Title: Gallus gallus PGAM5 (Uncharacterized protein)

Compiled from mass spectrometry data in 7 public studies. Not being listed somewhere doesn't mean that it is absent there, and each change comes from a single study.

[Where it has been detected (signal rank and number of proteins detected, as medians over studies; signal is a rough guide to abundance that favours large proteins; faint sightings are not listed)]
bursa of Fabricius (Gallus gallus with Reticuloendotheliosis virus) [#1300 of 5600 (1 study)]
liver [#1400 of 5300 (1 study)]
DT40 cells [#1900 of 5100 (2 studies, 1500 to 2400)]
brain [#2200 of 6300 (1 study)]
chondrogenic micromass culture [#2700 of 5900 (1 study)]

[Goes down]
chondrogenic micromass cultures from chicken embryonic limb bud chondroprogenitor cells | day 15 vs day 1 of chondrogenic culture | 1.7x (n=3)

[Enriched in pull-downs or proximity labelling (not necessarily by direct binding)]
pull-downs of centriolar satellites from sucrose gradient fractions of chicken DT40 cells expressing PCM1-GFP | anti-GFP pull-down of PCM1-GFP vs IgG control pull-down | 7.1x (n=5)
pull-downs of centriolar satellites from sucrose gradient fractions of chicken STIL knockout DT40 cells expressing PCM1-GFP | anti-GFP pull-down of PCM1-GFP vs IgG control pull-down, in STIL knockout cells | 18x (n=4)
pull-downs of centriolar satellites from sucrose gradient fractions of chicken CEP152 knockout DT40 cells expressing PCM1-GFP | anti-GFP pull-down of PCM1-GFP vs IgG control pull-down, in CEP152 knockout cells | 15x (n=3)

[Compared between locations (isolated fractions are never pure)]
Gallus gallus embryo cells | migrasomes (trypsin) vs cell body | 1.7x higher (n=2)